**LDBPK_251180 – Knr4/Smi1-like domain-containing protein, Leishmania donovani**

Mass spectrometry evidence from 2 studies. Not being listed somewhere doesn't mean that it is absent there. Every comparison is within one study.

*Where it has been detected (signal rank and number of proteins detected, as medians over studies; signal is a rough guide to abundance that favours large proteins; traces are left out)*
• axenic amastigotes [#1600 of 2500 (1 study)]
• cultured cells [#3000 of 5900 (1 study)]

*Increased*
• Leishmania donovani ornithine decarboxylase deletion (del-odc) promastigotes | 24 h putrescine starvation vs putrescine-supplemented 0 h | 1.3x (n=3)
• Leishmania donovani ornithine decarboxylase deletion (del-odc) promastigotes | 48 h putrescine starvation vs putrescine-supplemented 0 h | 1.6x (n=3)